Title: Proteome of Brochothrix thermosphacta grown in meat simulation medium under air (1 to 241 of 1451)

Brochothrix thermosphacta is a facultatively anaerobic Gram-positive bacterium and a major spoiler of chilled meat, especially when oxygen is present. A strain isolated from minced beef was grown at 25 °C in a meat-mimicking medium containing meat extract, glycerol, Tween 80 and heme. The medium was aerated continuously with air, and cells were harvested in exponential growth.

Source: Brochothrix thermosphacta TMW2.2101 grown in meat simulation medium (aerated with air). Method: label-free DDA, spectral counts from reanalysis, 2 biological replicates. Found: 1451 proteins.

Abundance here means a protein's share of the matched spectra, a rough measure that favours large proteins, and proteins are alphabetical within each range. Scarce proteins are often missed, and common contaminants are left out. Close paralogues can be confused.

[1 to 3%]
tuf, Elongation factor Tu

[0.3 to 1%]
carB, Carbamoyl phosphate synthase large chain
CNY62_02905, Uncharacterized protein
CNY62_04630, Formate acetyltransferase
CNY62_11360, Acetolactate synthase AlsS
cshA, DEAD-box ATP-dependent RNA helicase CshA
dnaK, Chaperone protein DnaK
eno, Enolase
fusA, Elongation factor G
gap, Glyceraldehyde-3-phosphate dehydrogenase
glpD, Glycerol-3-phosphate dehydrogenase
gndA, 6-phosphogluconate dehydrogenase, decarboxylating
pdhA, Pyruvate dehydrogenase E1 component subunit alpha
pdhB, Alpha-ketoacid dehydrogenase subunit beta
pgk, Phosphoglycerate kinase
pgm, 2,3-bisphosphoglycerate-independent phosphoglycerate mutase
ptsH, Phosphocarrier protein HPr
pycA, Pyruvate carboxylase
pyk, Pyruvate kinase
rpfA, 30S ribosomal protein S1
rplB, Large ribosomal subunit protein uL2
rplL, Large ribosomal subunit protein bL12
rpoB, DNA-directed RNA polymerase subunit beta
rpoC, DNA-directed RNA polymerase subunit beta'
rpsB, Small ribosomal subunit protein uS2
tkt, Transketolase
tsf, Elongation factor Ts
typA, Large ribosomal subunit assembly factor BipA
valS, Valine--tRNA ligase

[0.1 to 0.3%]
A0A1D2LS20, Alcohol dehydrogenase
accA, Acetyl-coenzyme A carboxylase carboxyl transferase subunit alpha
ackA, Acetate kinase
acnA, Aconitate hydratase
addB, Helicase-exonuclease AddAB subunit AddB
adeC, Adenine deaminase
adk, Adenylate kinase
alaS, Alanine--tRNA ligase
argS, Arginine--tRNA ligase
asnB, asparagine synthase (glutamine-hydrolyzing)
asnC, Asparagine--tRNA ligase
aspS, Aspartate--tRNA ligase
atpA, ATP synthase subunit alpha
atpD, ATP synthase subunit beta
bdhA, Butanediol dehydrogenase
bdhJ, NADH-dependent butanol dehydrogenase
bkdAA, 2-oxoisovalerate dehydrogenase subunit alpha
BTBSAS_100025, DNA-binding protein
BTBSAS_10282, Universal stress protein
BTBSAS_120033, Putative transaldolase
BTBSAS_140015, ABC transporter ATP-binding protein
BTBSAS_160025, Putative pyruvate oxidase, thiamin-dependent, FAD-binding
BTBSAS_190028, Putative SNF2 family N-terminal domain protein
BTBSAS_200005, Aminopeptidase
BTBSAS_50129, DUF1846 domain-containing protein
BTBSAS_60094, DNA-binding response regulator
BTBSAS_70086, Uncharacterized protein
BTBSAS_90038, Glutamine ABC transporter substrate-binding protein GlnH
BTBSAS_90081, peptidylprolyl isomerase
BTBSAS_90104, Putative aldehyde dehydrogenase AldA
butA, diacetyl reductase [(S)-acetoin forming]
ccpA, Catabolite control protein A
clpB, Chaperone protein ClpB
clpX, ATP-dependent Clp protease ATP-binding subunit ClpX
CNY62_00580, DUF853 domain-containing protein
CNY62_01045, Teichoic acid ABC transporter ATP-binding protein
CNY62_01645, Dipeptidase PepV
CNY62_01915, Penicillin-binding protein 2
CNY62_01965, Alpha-ketoacid dehydrogenase subunit beta
CNY62_02685, Peptide ABC transporter substrate-binding protein
CNY62_02900, Glycosyltransferase family 4 protein
CNY62_03035, Aldo/keto reductase
CNY62_03105, Penicillin-binding transpeptidase domain-containing protein
CNY62_03405, Peptidase M16
CNY62_04075, Peptide ABC transporter substrate-binding protein
CNY62_04685, Glycosyl transferase family 1 domain-containing protein
CNY62_05420, Serine protease
CNY62_05450, ABC transporter
CNY62_05985, serine-type D-Ala-D-Ala carboxypeptidase
CNY62_06330, ATP-dependent Clp protease ATP-binding subunit
CNY62_07140, Probable cadmium-transporting ATPase
CNY62_07405, inorganic diphosphatase
CNY62_07465, NAD(P)/FAD-dependent oxidoreductase
CNY62_07945, AcrB/AcrD/AcrF family protein
CNY62_08395, PTS fructose transporter subunit IIC
CNY62_08980, Peptidase M28
CNY62_09015, Adenylosuccinate lyase
CNY62_09255, Septation ring formation regulator EzrA
CNY62_10270, DUF3533 domain-containing protein
CNY62_10775, Ribonucleoside-diphosphate reductase
CNY62_11230, ABC transporter substrate-binding protein
CNY62_12520, Alkaline shock protein 23
codY, Global transcriptional regulator CodY
cshB, DEAD-box ATP-dependent RNA helicase CshB
cspC, Cold-shock protein
ctc, Large ribosomal subunit protein bL25
cysS, Cysteine--tRNA ligase
dat, D-alanine aminotransferase
ddl, D-alanine--D-alanine ligase
deoA, Pyrimidine-nucleoside phosphorylase
deoB, Phosphopentomutase
der, GTPase Der
dnaA, Chromosomal replication initiator protein DnaA
dnaJ, Chaperone protein DnaJ
dnaN, Beta sliding clamp
efp, Elongation factor P
engD, Ribosome-binding ATPase YchF
era, GTPase Era
fba, Fructose-1,6-bisphosphate aldolase, class II
ffh, Signal recognition particle protein
fhs, Formate--tetrahydrofolate ligase
ftsH, ATP-dependent zinc metalloprotease FtsH
ftsZ, Cell division protein FtsZ
gabD, Succinate-semialdehyde dehydrogenase (NADP(+))
galU, UTP--glucose-1-phosphate uridylyltransferase
gatA, Glutamyl-tRNA(Gln) amidotransferase subunit A
gatB, Aspartyl/glutamyl-tRNA(Asn/Gln) amidotransferase subunit B
gcvPB, Probable glycine dehydrogenase (decarboxylating) subunit 2
gdhA, Glutamate dehydrogenase
glmM, Phosphoglucosamine mutase
glmS, Glutamine--fructose-6-phosphate aminotransferase [isomerizing]
glnA, Glutamine synthetase
glpK, Glycerol kinase
gltX, Glutamate--tRNA ligase
glyA, Serine hydroxymethyltransferase
glyS, Glycine--tRNA ligase beta subunit
groL, Chaperonin GroEL
guaA, GMP synthase [glutamine-hydrolyzing]
guaB, Inosine-5'-monophosphate dehydrogenase
gyrA, DNA gyrase subunit A
gyrB, DNA gyrase subunit B
hbs, HU family DNA-binding protein
hemH, Coproporphyrin III ferrochelatase
hpt, Hypoxanthine phosphoribosyltransferase
hslO, 33 kDa chaperonin
ileS, Isoleucine--tRNA ligase
infB, Translation initiation factor IF-2
infC, Translation initiation factor IF-3
ldh, L-lactate dehydrogenase
leuS, Leucine--tRNA ligase
levE, Fructose-specific PTS enzymes: IIB component
ligA, DNA ligase
lplJ, lipoate--protein ligase
ltaSB, Lipoteichoic acid synthase
lutB, Component of an iron-sulfur oxidase
lysS, Lysine--tRNA ligase
mbl, Cell shape-determining protein MreB
metS, Methionine--tRNA ligase
mfd, Transcription-repair-coupling factor
mmsA, Malonate-semialdehyde dehydrogenase
mreB, Cell shape-determining protein MreB
murA, UDP-N-acetylglucosamine 1-carboxyvinyltransferase
murC, UDP-N-acetylmuramate--L-alanine ligase
mutS, DNA mismatch repair protein MutS
mutSB, Endonuclease MutS2
nrdD, Anaerobic ribonucleoside-triphosphate reductase
nupN, BMP family ABC transporter substrate-binding protein
nusA, Transcription termination/antitermination protein NusA
nusG, Transcription termination/antitermination protein NusG
obgE, GTPase Obg
oppD, ABC transporter ATP-binding protein
oppF, ABC transporter ATP-binding protein
opuAA, Quaternary amine transport ATP-binding protein
parC, DNA topoisomerase 4 subunit A
pcrA, ATP-dependent DNA helicase
pdhC, Dihydrolipoamide acetyltransferase component of pyruvate dehydrogenase complex
pdxS, Pyridoxal 5'-phosphate synthase subunit PdxS
pepF, Oligopeptidase F
pepT, Peptidase T
pgcA, Phosphoglucomutase
pgi, Glucose-6-phosphate isomerase
pheT, Phenylalanine--tRNA ligase beta subunit
pnp, Polyribonucleotide nucleotidyltransferase
polA, DNA polymerase I
polC, DNA polymerase III PolC-type
prfA, Peptide chain release factor 1
prfC, Peptide chain release factor 3
proS, Proline--tRNA ligase
pta, Phosphate acetyltransferase
ptsP, Phosphoenolpyruvate-protein phosphotransferase
purA, Adenylosuccinate synthetase
pyrAA, Carbamoyl phosphate synthase small chain
pyrG, CTP synthase
pyrH, Uridylate kinase
queA, S-adenosylmethionine:tRNA ribosyltransferase-isomerase
recJ, Single-stranded-DNA-specific exonuclease RecJ
rnjA, Ribonuclease J
rnjB, Ribonuclease J
rnr, Ribonuclease R
rny, Ribonuclease Y
rplA, Large ribosomal subunit protein uL1
rplD, Large ribosomal subunit protein uL4
rplE, Large ribosomal subunit protein uL5
rplF, Large ribosomal subunit protein uL6
rplJ, Large ribosomal subunit protein uL10
rplNA, Large ribosomal subunit protein uL14
rplP, Large ribosomal subunit protein uL16
rplS, Large ribosomal subunit protein bL19
rplT, Large ribosomal subunit protein bL20
rplV, Large ribosomal subunit protein uL22
rpmA, Large ribosomal subunit protein bL27
rpmD, Large ribosomal subunit protein uL30
rpmE2, Large ribosomal subunit protein bL31B
rpoA, DNA-directed RNA polymerase subunit alpha
rpoE, Probable DNA-directed RNA polymerase subunit delta
rpoZ, DNA-directed RNA polymerase subunit omega
rpsC, Small ribosomal subunit protein uS3
rpsD, Small ribosomal subunit protein uS4
rpsE, Small ribosomal subunit protein uS5
rpsG, Small ribosomal subunit protein uS7
rpsH, Small ribosomal subunit protein uS8
rpsI, Small ribosomal subunit protein uS9
rpsJ, Small ribosomal subunit protein uS10
rpsK, Small ribosomal subunit protein uS11
rpsQ, Small ribosomal subunit protein uS17
secA, Protein translocase subunit SecA
serS, Serine--tRNA ligase
smc, Chromosome partition protein Smc
sufB, Fe-S cluster assembly protein SufB
sufC, Fe-S cluster assembly ATPase SufC
sufD, Fe-S cluster assembly protein SufD
tex, RNA helicase transcriptional accessory protein
thrS, Threonine--tRNA ligase
tig, Trigger factor
topA, DNA topoisomerase 1
topB, DNA topoisomerase 3
tpiA, Triosephosphate isomerase
treC, Alpha,alpha-phosphotrehalase
trmF, tRNA uridine 5-carboxymethylaminomethyl modification enzyme MnmG
trxA, Thioredoxin
trxB, Thioredoxin reductase
upp, Uracil phosphoribosyltransferase
uvrA, UvrABC system protein A
uvrB, UvrABC system protein B
ybfQ, tRNA uridine(34) hydroxylase
yheA, UPF0342 protein BTBSAS_90085
ykpA, ABC transporter ATP-binding protein
ypwA, Metal-dependent carboxypeptidase
yqfA, Flotillin-like protein FloA
yrrO, Collagenase-like protease
ytbE, Aldo/keto reductase
zwf, Glucose-6-phosphate 1-dehydrogenase

The pyruvate dehydrogenase complex subunits PdhA, PdhB and PdhC rank high alongside formate acetyltransferase. Acetolactate synthase AlsS, the first enzyme of the route to acetoin, is also abundant; acetoin is a typical off-odour compound this species produces under aerobic conditions. Pyruvate carboxylase and glycerol-3-phosphate dehydrogenase are also prominent.